## KLF1 Krueppel-like factor 1 in Homo sapiens

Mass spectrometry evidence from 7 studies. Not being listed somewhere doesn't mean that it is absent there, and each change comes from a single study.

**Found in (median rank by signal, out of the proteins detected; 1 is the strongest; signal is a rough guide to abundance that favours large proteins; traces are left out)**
hematopoietic stem cells [rank 2200 of 3500 (1 study)]
imBMEP-A cells [rank 2400 of 3500 (1 study)]
K562 cells [rank 3500 of 6100 (2 studies, 2200 to 4800)]

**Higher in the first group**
FACS-sorted erythroid cells from in vitro differentiation of human CD34+ hematopoietic stem and progenitor cells | polychromatophilic stage vs late basophilic stage | 1.7x (n=4)
lysosomes isolated by Lyso-IP from human K562 CRISPRi cells (total lysosomal extract) | ATP6V1E1 knockdown vs non-targeting control | 1.5x (n=3)
urothelial bladder cancer tissue from patients | stage T2-T3 grade 3 vs stage Ta grade 1 tumours | 3.4x (n=6)

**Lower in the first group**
human K562 leukemia cells | CDS2 knockout vs control sgRNA | 2.1x (n=4)
human K562 chronic myeloid leukemia cells and their imatinib-resistant derivative ImR | imatinib-resistant ImR vs parental K562, both drug-free | 1.7x (n=4)